**Glutamate 5-kinase (proB), Akkermansia muciniphila**

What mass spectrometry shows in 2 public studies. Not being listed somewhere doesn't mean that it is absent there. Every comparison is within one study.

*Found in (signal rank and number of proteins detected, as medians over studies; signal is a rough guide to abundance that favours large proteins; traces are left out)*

- cultured cells — rank 720 of 1500 (1 study)

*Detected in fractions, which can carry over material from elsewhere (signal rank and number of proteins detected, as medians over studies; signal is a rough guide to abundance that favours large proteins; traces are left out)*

- cultured cells, extracellular vesicles — rank 270 of 1200 (1 study)

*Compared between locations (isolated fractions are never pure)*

- extracellular vesicles vs EV-free supernatant [secreted fractions of Akkermansia muciniphila culture medium]: 15× higher (n=3)